PP_1153, Lipoprotein, Pseudomonas putida

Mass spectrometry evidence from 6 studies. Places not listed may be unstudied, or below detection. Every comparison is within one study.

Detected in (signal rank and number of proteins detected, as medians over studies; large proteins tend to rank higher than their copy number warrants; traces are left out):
  cultured cells  rank 1400 of 2100 (3 studies, 1100 to 1400)

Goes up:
  engineered Pseudomonas putida KT2440 strain grown in M9 minimal medium; L-malate added to D-alanine vs D-alanine alone: 2-fold (n=3)
  cells of engineered Pseudomonas putida KT2440 strains; evolved strain LSM1 vs parental strain JE3692, both in glucose minimal medium: quantified only in Evolved glucose (n=4)
  Pseudomonas putida KT2440 cells; 50 uM PQQ vs DMSO, start-phase culture: 3.9-fold (n=4)

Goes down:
  engineered Pseudomonas putida KT2440 strain grown in M9 minimal medium; p-coumarate added to D-alanine and L-malate vs D-alanine and L-malate alone: 3.8-fold (n=3)
  Pseudomonas putida KT2440 strain HGL0496 cultured in M9 glucose medium; isoprenol vs no isoprenol: quantified only in 0496 no isoprenol (n=3)
  Pseudomonas putida KT2440 strain HGL0500 cultured in M9 glucose medium; isoprenol vs no isoprenol: quantified only in 0500 no isoprenol (n=3)
  Pseudomonas putida KT2440 strain HGL0638 cultured in M9 glucose medium; isoprenol vs no isoprenol: quantified only in 0638 no isoprenol (n=3)
  Pseudomonas putida KT2440 strain HGL0640 cultured in M9 glucose medium; isoprenol vs no isoprenol: 3.9-fold (n=3)
  Pseudomonas putida KT2440 engineered strain 2595; 24 h vs 8 h in deepwell plates: 3-fold (n=3)
  Pseudomonas putida KT2440 engineered strain 2595; 48 h vs 8 h in deepwell plates: 2.8-fold (n=3)
  Pseudomonas putida KT2440 engineered strain 2595; 48 h vs 8 h in tubes: quantified only in tube 8 h (n=3)
  Pseudomonas putida KT2440 cells in early exponential growth; 30 mM NaF vs no NaF in PP_3125 deletion: 2.3-fold (n=3)
  Pseudomonas putida KT2440 cells in early exponential growth; 0.2 mM NaF vs no NaF in crcB deletion: 1.6-fold (n=3)